== APZ42_029021 – Importin subunit alpha, Daphnia magna [A0A164PZF8] ==

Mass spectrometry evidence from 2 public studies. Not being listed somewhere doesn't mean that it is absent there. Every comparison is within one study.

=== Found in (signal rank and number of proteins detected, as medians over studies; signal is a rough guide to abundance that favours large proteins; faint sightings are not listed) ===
  whole organism: rank 1200 of 2300 (1 study)
  whole body: rank 3000 of 4400 (1 study)
  gut: rank 3500 of 5000 (1 study)